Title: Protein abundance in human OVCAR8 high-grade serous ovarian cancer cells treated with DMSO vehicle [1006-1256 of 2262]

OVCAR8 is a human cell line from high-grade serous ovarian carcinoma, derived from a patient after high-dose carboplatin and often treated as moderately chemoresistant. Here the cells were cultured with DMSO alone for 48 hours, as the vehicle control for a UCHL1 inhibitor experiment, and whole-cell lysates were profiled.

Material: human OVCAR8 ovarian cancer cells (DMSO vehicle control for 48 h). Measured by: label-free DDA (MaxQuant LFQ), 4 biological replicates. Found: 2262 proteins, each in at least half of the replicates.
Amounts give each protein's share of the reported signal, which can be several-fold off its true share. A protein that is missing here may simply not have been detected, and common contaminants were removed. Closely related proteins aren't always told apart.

rank	gene name	accession	protein name	share (%)
1006	DFFA	O00273	DNA fragmentation factor subunit alpha	0.014
1007	UPF1	Q92900	Regulator of nonsense transcripts 1	0.014
1008	PDAP1	Q13442	28 kDa heat- and acid-stable phosphoprotein	0.014
1009	COPS6	Q7L5N1	COP9 signalosome complex subunit 6	0.014
1010	SCFD1	Q8WVM8	Sec1 family domain-containing protein 1	0.013
1011	DCTN1	Q14203	Dynactin subunit 1	0.013
1012	RDX	P35241	Radixin	0.013
1013	NAA10/NAA11	P41227	N-alpha-acetyltransferase 10	0.013
1014	DNAJC7	Q99615	DnaJ homolog subfamily C member 7	0.013
1015	PLCB4	Q15147	1-phosphatidylinositol 4,5-bisphosphate phosphodiesterase beta-4	0.013
1016	DDX18	Q9NVP1	ATP-dependent RNA helicase DDX18	0.013
1017	RRAS2	P62070	Ras-related protein R-Ras2	0.013
1018	ATP5F1C	P36542	ATP synthase F(1) complex subunit gamma, mitochondrial	0.013
1019	FARSA	Q9Y285	Phenylalanine--tRNA ligase alpha subunit	0.013
1020	ZNF207	O43670	BUB3-interacting and GLEBS motif-containing protein ZNF207	0.013
1021	GNPDA1	P46926	Glucosamine-6-phosphate deaminase 1	0.013
1022	PCK2	Q16822	Phosphoenolpyruvate carboxykinase [GTP], mitochondrial	0.013
1023	EHD2	Q9NZN4	EH domain-containing protein 2	0.013
1024	GMFB	P60983	Glia maturation factor beta	0.013
1025	SMC4	Q9NTJ3	Structural maintenance of chromosomes protein 4	0.013
1026	YARS1	P54577	Tyrosine--tRNA ligase, cytoplasmic	0.013
1027	DERL1	Q9BUN8	Derlin-1	0.013
1028	STOM	P27105	Stomatin	0.013
1029	PPP6C	O00743	Serine/threonine-protein phosphatase 6 catalytic subunit	0.013
1030	ACIN1	Q9UKV3	Apoptotic chromatin condensation inducer in the nucleus	0.013
1031	AIMP2	Q13155	Aminoacyl tRNA synthase complex-interacting multifunctional protein 2	0.013
1032	SRSF10	O75494	Serine/arginine-rich splicing factor 10	0.013
1033	CD59	P13987	CD59 glycoprotein	0.013
1034	CTNND1	O60716	Catenin delta-1	0.013
1035	GTF2F2	P13984	General transcription factor IIF subunit 2	0.013
1036	THEM6	Q8WUY1	Protein THEM6	0.013
1037	SRRM2	Q9UQ35	Serine/arginine repetitive matrix protein 2	0.013
1038	NUP210	Q8TEM1	Nuclear pore membrane glycoprotein 210	0.013
1039	SKP1	P63208	S-phase kinase-associated protein 1	0.013
1040	LARP1	Q6PKG0	La-related protein 1	0.013
1041	CAP2	P40123	Adenylyl cyclase-associated protein 2	0.013
1042	ARF6	P62330	ADP-ribosylation factor 6	0.013
1043	UBR4	Q5T4S7	E3 ubiquitin-protein ligase UBR4	0.013
1044	SSR1	P43307	Translocon-associated protein subunit alpha	0.013
1045	XRN2	Q9H0D6	5'-3' exoribonuclease 2	0.013
1046	PSMD9	O00233	26S proteasome non-ATPase regulatory subunit 9	0.013
1047	CCDC47	Q96A33	PAT complex subunit CCDC47	0.013
1048	MYADM	Q96S97	Myeloid-associated differentiation marker	0.013
1049	PRPS1/PRPS2/PRPS1L1	P60891	Ribose-phosphate pyrophosphokinase 1	0.013
1050	TGFBI	Q15582	Transforming growth factor-beta-induced protein ig-h3	0.013
1051	AGL	P35573	Glycogen debranching enzyme	0.013
1052	NUDCD2	Q8WVJ2	NudC domain-containing protein 2	0.013
1053	TCOF1	Q13428	Treacle protein	0.013
1054	H2AX/H2AC1/H2AC21	P16104	Histone H2AX	0.013
1055	PSMD8	P48556	26S proteasome non-ATPase regulatory subunit 8	0.013
1056	SRM	P19623	Spermidine synthase	0.013
1057	MRPS17	Q9Y2R5	Small ribosomal subunit protein uS17m	0.013
1058	ALDH7A1	P49419	Alpha-aminoadipic semialdehyde dehydrogenase	0.013
1059	ALDH9A1	P49189	4-trimethylaminobutyraldehyde dehydrogenase	0.013
1060	UBE2H	P62256	Ubiquitin-conjugating enzyme E2 H	0.013
1061	DNMT1	P26358	DNA (cytosine-5)-methyltransferase 1	0.013
1062	NAPRT	Q6XQN6	Nicotinate phosphoribosyltransferase	0.013
1063	PSIP1	O75475	PC4 and SFRS1-interacting protein	0.013
1064	ATXN10	Q9UBB4	Ataxin-10	0.013
1065	NSF	P46459	Vesicle-fusing ATPase	0.013
1066	SAMHD1	Q9Y3Z3	Deoxynucleoside triphosphate triphosphohydrolase SAMHD1	0.013
1067	PALM2AKAP2	Q9Y2D5	PALM2-AKAP2 fusion protein	0.013
1068	GTF2F1	P35269	General transcription factor IIF subunit 1	0.013
1069	AP2S1	P53680	AP-2 complex subunit sigma	0.013
1070	PYCR1	P32322	Pyrroline-5-carboxylate reductase 1, mitochondrial	0.013
1071	EIF3M	Q7L2H7	Eukaryotic translation initiation factor 3 subunit M	0.013
1072	SMC3	Q9UQE7	Structural maintenance of chromosomes protein 3	0.013
1073	OSGEP	Q9NPF4	tRNA N6-adenosine threonylcarbamoyltransferase	0.013
1074	P4HA1	P13674	Prolyl 4-hydroxylase subunit alpha-1	0.012
1075	SRPRB	Q9Y5M8	Signal recognition particle receptor subunit beta	0.012
1076	DYNC1I2	Q13409	Cytoplasmic dynein 1 intermediate chain 2	0.012
1077	GBE1	Q04446	1,4-alpha-glucan-branching enzyme	0.012
1078	TIMM50	Q3ZCQ8	Mitochondrial import inner membrane translocase subunit TIM50	0.012
1079	BCAP31	P51572	B-cell receptor-associated protein 31	0.012
1080	HIKESHI	Q53FT3	Protein Hikeshi	0.012
1081	FARSB	Q9NSD9	Phenylalanine--tRNA ligase beta subunit	0.012
1082	LARS1	Q9P2J5	Leucine--tRNA ligase, cytoplasmic	0.012
1083	AP3B1	O00203	AP-3 complex subunit beta-1	0.012
1084	PTBP3	O95758	Polypyrimidine tract-binding protein 3	0.012
1085	SERPINB1	P30740	Leukocyte elastase inhibitor	0.012
1086	BAG6	P46379	Large proline-rich protein BAG6	0.012
1087	EIF3H	O15372	Eukaryotic translation initiation factor 3 subunit H	0.012
1088	NIFK	Q9BYG3	MKI67 FHA domain-interacting nucleolar phosphoprotein	0.012
1089	PSMD12	O00232	26S proteasome non-ATPase regulatory subunit 12	0.012
1090	SRRT	Q9BXP5	Serrate RNA effector molecule homolog	0.012
1091	SNW1	Q13573	SNW domain-containing protein 1	0.012
1092	EIF3J	O75822	Eukaryotic translation initiation factor 3 subunit J	0.012
1093	ETFB	P38117	Electron transfer flavoprotein subunit beta	0.012
1094	SMARCA5	O60264	SWI/SNF-related matrix-associated actin-dependent regulator of chromatin subfamily A member 5	0.012
1095	BYSL	Q13895	Bystin	0.012
1096	TIA1	P31483	Cytotoxic granule associated RNA binding protein TIA1	0.012
1097	CLPP	Q16740	ATP-dependent Clp protease proteolytic subunit, mitochondrial	0.012
1098	PLRG1	O43660	Pleiotropic regulator 1	0.012
1099	TNPO1	Q92973	Transportin-1	0.012
1100	LMAN2	Q12907	Vesicular integral-membrane protein VIP36	0.012
1101	ILK	Q13418	Scaffold protein ILK	0.012
1102	ERGIC1	Q969X5	Endoplasmic reticulum-Golgi intermediate compartment protein 1	0.012
1103	PGM3	O95394	Phosphoacetylglucosamine mutase	0.012
1104	PFDN6	O15212	Prefoldin subunit 6	0.012
1105	QDPR	P09417	Dihydropteridine reductase	0.012
1106	NAMPT	P43490	Nicotinamide phosphoribosyltransferase	0.012
1107	SBDS	Q9Y3A5	Ribosome maturation protein SBDS	0.012
1108	ARL1	P40616	ADP-ribosylation factor-like protein 1	0.012
1109	CAMK2G	Q13555	Calcium/calmodulin-dependent protein kinase type II subunit gamma	0.012
1110	MRPL12	P52815	Large ribosomal subunit protein bL12m	0.012
1111	CPNE1	Q99829	Copine-1	0.012
1112	DSG2	Q14126	Desmoglein-2	0.012
1113	EFHD2	Q96C19	EF-hand domain-containing protein D2	0.012
1114	PCNP	Q8WW12	PEST proteolytic signal-containing nuclear protein	0.012
1115	C8orf33	Q9H7E9	UPF0488 protein C8orf33	0.012
1116	EIF5	P55010	Eukaryotic translation initiation factor 5	0.012
1117	SEH1L	Q96EE3	Nucleoporin SEH1	0.012
1118	STT3B	Q8TCJ2	Dolichyl-diphosphooligosaccharide--protein glycosyltransferase subunit STT3B	0.012
1119	DBNL	Q9UJU6	Drebrin-like protein	0.012
1120	ERBIN	Q96RT1	Erbin	0.012
1121	STT3A	P46977	Dolichyl-diphosphooligosaccharide--protein glycosyltransferase subunit STT3A	0.012
1122	IARS1	P41252	Isoleucine--tRNA ligase, cytoplasmic	0.012
1123	GNL1	P36915	Guanine nucleotide-binding protein-like 1	0.012
1124	DHCR24	Q15392	Delta(24)-sterol reductase	0.012
1125	SHMT1	P34896	Serine hydroxymethyltransferase, cytosolic	0.012
1126	NDUFB10	O96000	NADH dehydrogenase [ubiquinone] 1 beta subcomplex subunit 10	0.012
1127	FAHD1	Q6P587	Oxaloacetate tautomerase FAHD1, mitochondrial	0.012
1128	DPP3	Q9NY33	Dipeptidyl peptidase 3	0.012
1129	PGP	A6NDG6	Glycerol-3-phosphate phosphatase	0.012
1130	FAM162A	Q96A26	Protein FAM162A	0.012
1131	NOLC1	Q14978	Nucleolar and coiled-body phosphoprotein 1	0.012
1132	GSK3B	P49841	Glycogen synthase kinase-3 beta	0.012
1133	PDXK	O00764	Pyridoxal kinase	0.012
1134	MACROD1	Q9BQ69	ADP-ribose glycohydrolase MACROD1	0.012
1135	NRAS/HRAS	P01111	GTPase NRas	0.012
1136	PCID2	Q5JVF3	PCI domain-containing protein 2	0.012
1137	NDUFA8	P51970	NADH dehydrogenase [ubiquinone] 1 alpha subcomplex subunit 8	0.012
1138	PAPSS2	O95340	Bifunctional 3'-phosphoadenosine 5'-phosphosulfate synthase 2	0.012
1139	ZNF326	Q5BKZ1	DBIRD complex subunit ZNF326	0.012
1140	GPS1	Q13098	COP9 signalosome complex subunit 1	0.012
1141	NOP2	P46087	28S rRNA (cytosine(4447)-C(5))-methyltransferase	0.012
1142	CHD4	Q14839	Chromodomain-helicase-DNA-binding protein 4	0.012
1143	MRTO4	Q9UKD2	mRNA turnover protein 4 homolog	0.012
1144	ACAD9	Q9H845	Complex I assembly factor ACAD9, mitochondrial	0.012
1145	CDK2	P24941	Cyclin-dependent kinase 2	0.012
1146	TMEM165	Q9HC07	Putative divalent cation/proton antiporter TMEM165	0.012
1147	GPX8	Q8TED1	Probable glutathione peroxidase 8	0.012
1148	CLINT1	Q14677	Clathrin interactor 1	0.012
1149	PITPNA	Q00169	Phosphatidylinositol transfer protein alpha isoform	0.012
1150	RHEB	Q15382	GTP-binding protein Rheb	0.011
1151	RAE1	P78406	mRNA export factor RAE1	0.011
1152	SRSF11	Q05519	Serine/arginine-rich splicing factor 11	0.011
1153	RPL7L1	Q6DKI1	Ribosomal protein uL30-like	0.011
1154	GRPEL1	Q9HAV7	GrpE protein homolog 1, mitochondrial	0.011
1155	ATXN2L	Q8WWM7	Ataxin-2-like protein	0.011
1156	ZC3HAV1	Q7Z2W4	Zinc finger CCCH-type antiviral protein 1	0.011
1157	VBP1	P61758	Prefoldin subunit 3	0.011
1158	PTK2	Q05397	Focal adhesion kinase 1	0.011
1159	ISYNA1	Q9NPH2	Inositol-3-phosphate synthase 1	0.011
1160	ITGA3	P26006	Integrin alpha-3	0.011
1161	PDHA1	P08559	Pyruvate dehydrogenase E1 component subunit alpha, somatic form, mitochondrial	0.011
1162	NPC2	P61916	NPC intracellular cholesterol transporter 2	0.011
1163	UBE2K	P61086	Ubiquitin-conjugating enzyme E2 K	0.011
1164	FAM120A	Q9NZB2	Constitutive coactivator of PPAR-gamma-like protein 1	0.011
1165	SF3B4	Q15427	Splicing factor 3B subunit 4	0.011
1166	RFC2	P35250	Replication factor C subunit 2	0.011
1167	RCC2	Q9P258	Protein RCC2	0.011
1168	TPR	P12270	Nucleoprotein TPR	0.011
1169	HNRNPUL1	Q9BUJ2	Heterogeneous nuclear ribonucleoprotein U-like protein 1	0.011
1170	CIRBP	Q14011	Cold-inducible RNA-binding protein	0.011
1171	HEBP1	Q9NRV9	Heme-binding protein 1	0.011
1172	COPE	O14579	Coatomer subunit epsilon	0.011
1173	CARM1	Q86X55	Histone-arginine methyltransferase CARM1	0.011
1174	SPAG9	O60271	C-Jun-amino-terminal kinase-interacting protein 4	0.011
1175	MYG1	Q9HB07	MYG1 exonuclease	0.011
1176	PACSIN2	Q9UNF0	Protein kinase C and casein kinase substrate in neurons protein 2	0.011
1177	NDRG3	Q9UGV2	Protein NDRG3	0.011
1178	PGRMC1	O00264	Membrane-associated progesterone receptor component 1	0.011
1179	MPST	P25325	3-mercaptopyruvate sulfurtransferase	0.011
1180	G3BP2	Q9UN86	Ras GTPase-activating protein-binding protein 2	0.011
1181	ERP44	Q9BS26	Endoplasmic reticulum resident protein 44	0.011
1182	MSH6	P52701	DNA mismatch repair protein Msh6	0.011
1183	UBA6	A0AVT1	Ubiquitin-like modifier-activating enzyme 6	0.011
1184	ACBD3	Q9H3P7	Golgi resident protein GCP60	0.011
1185	NME4	O00746	Nucleoside diphosphate kinase, mitochondrial	0.011
1186	POLE3	Q9NRF9	DNA polymerase epsilon subunit 3	0.011
1187	SMC2	O95347	Structural maintenance of chromosomes protein 2	0.011
1188	BAG2	O95816	BAG family molecular chaperone regulator 2	0.011
1189	NCEH1	Q6PIU2	Neutral cholesterol ester hydrolase 1	0.011
1190	GLS	O94925	Glutaminase kidney isoform, mitochondrial	0.011
1191	AP2A1	O95782	AP-2 complex subunit alpha-1	0.011
1192	RAB18	Q9NP72	Ras-related protein Rab-18	0.011
1193	TMCO1	Q9UM00	Calcium load-activated calcium channel	0.011
1194	UMPS	P11172	Uridine 5'-monophosphate synthase	0.01
1195	CARS1	P49589	Cysteine--tRNA ligase, cytoplasmic	0.01
1196	CPPED1	Q9BRF8	Serine/threonine-protein phosphatase CPPED1	0.01
1197	LUC7L	Q9NQ29	Putative RNA-binding protein Luc7-like 1	0.01
1198	SKIC8	Q9GZS3	Superkiller complex protein 8	0.01
1199	PRPF6	O94906	Pre-mRNA-processing factor 6	0.01
1200	HSD17B12	Q53GQ0	Very-long-chain 3-oxoacyl-CoA reductase	0.01
1201	ACSL4	O60488	Long-chain-fatty-acid--CoA ligase 4	0.01
1202	CNN2	Q99439	Calponin-2	0.01
1203	PLOD2	O00469	Procollagen-lysine,2-oxoglutarate 5-dioxygenase 2	0.01
1204	PNN	Q9H307	Pinin	0.01
1205	EBNA1BP2	Q99848	Probable rRNA-processing protein EBP2	0.01
1206	ADD1	P35611	Alpha-adducin	0.01
1207	COPS3	Q9UNS2	COP9 signalosome complex subunit 3	0.01
1208	STUB1	Q9UNE7	E3 ubiquitin-protein ligase CHIP	0.01
1209	ACOT9	Q9Y305	Acyl-coenzyme A thioesterase 9, mitochondrial	0.01
1210	SEPTIN10	Q9P0V9	Septin-10	0.01
1211	CSDE1	O75534	Cold shock domain-containing protein E1	0.01
1212	LACTB2	Q53H82	Endoribonuclease LACTB2	0.01
1213	GTF3C4	Q9UKN8	General transcription factor 3C polypeptide 4	0.01
1214	IPO4	Q8TEX9	Importin-4	0.01
1215	NUP153	P49790	Nuclear pore complex protein Nup153	0.01
1216	FKBP8	Q14318	Peptidyl-prolyl cis-trans isomerase FKBP8	0.01
1217	NCAPH	Q15003	Condensin complex subunit 2	0.01
1218	LRPAP1	P30533	Alpha-2-macroglobulin receptor-associated protein	0.01
1219	BAX	Q07812	Apoptosis regulator BAX	0.01
1220	USP7	Q93009	Ubiquitin carboxyl-terminal hydrolase 7	0.01
1221	PSMD7	P51665	26S proteasome non-ATPase regulatory subunit 7	0.01
1222	MAPK1	P28482	Mitogen-activated protein kinase 1	0.01
1223	JUP	P14923	Junction plakoglobin	0.01
1224	RAB3B	P20337	Ras-related protein Rab-3B	0.01
1225	ZRANB2	O95218	Zinc finger Ran-binding domain-containing protein 2	0.01
1226	TICAM2/TMED7	Q86XR7	TIR domain-containing adapter molecule 2	0.01
1227	USP10	Q14694	Ubiquitin carboxyl-terminal hydrolase 10	0.01
1228	GRB2	P62993	Growth factor receptor-bound protein 2	0.01
1229	PPP1R18	Q6NYC8	Phostensin	0.01
1230	SEC11A	P67812	Signal peptidase complex catalytic subunit SEC11A	0.01
1231	HSPA13	P48723	Heat shock 70 kDa protein 13	0.01
1232	LETM1	O95202	Mitochondrial proton/calcium exchanger protein	0.01
1233	SEC31A	O94979	Protein transport protein Sec31A	0.01
1234	CLUH	O75153	Clustered mitochondria protein homolog	0.01
1235	MOB1B	Q7L9L4	MOB kinase activator 1B	0.01
1236	L1CAM	P32004	Neural cell adhesion molecule L1	0.01
1237	EPB41L3	Q9Y2J2	Band 4.1-like protein 3	0.01
1238	TCERG1	O14776	Transcription elongation regulator 1	0.01
1239	KPNA3	O00505	Importin subunit alpha-4	0.01
1240	SNAP23	O00161	Synaptosomal-associated protein 23	0.01
1241	CRYZ	Q08257	Quinone oxidoreductase	0.0099
1242	EXOSC2	Q13868	Exosome complex component RRP4	0.0099
1243	DST	Q03001	Dystonin	0.0099
1244	PHF5A	Q7RTV0	PHD finger-like domain-containing protein 5A	0.0099
1245	CPNE3	O75131	Copine-3	0.0099
1246	TIMM23B/TIMM23	Q5SRD1	Mitochondrial import inner membrane translocase subunit Tim23B	0.0099
1247	NOP10	Q9NPE3	H/ACA ribonucleoprotein complex subunit 3	0.0099
1248	RTCA	O00442	RNA 3'-terminal phosphate cyclase	0.0099
1249	AHCYL1/AHCYL2	O43865	S-adenosylhomocysteine hydrolase-like protein 1	0.0098
1250	TRA2B	P62995	Transformer-2 protein homolog beta	0.0098
1251	EPHA2	P29317	Ephrin type-A receptor 2	0.0098
1252	RPLP1	P05386	Large ribosomal subunit protein P1	0.0098
1253	CEP170	Q5SW79	Centrosomal protein of 170 kDa	0.0098
1254	COX7A2L	O14548	Cytochrome c oxidase subunit 7A2-like, mitochondrial	0.0098
1255	USP9X	Q93008	Ubiquitin carboxyl-terminal hydrolase 9X	0.0098
1256	DHCR7	Q9UBM7	7-dehydrocholesterol reductase	0.0098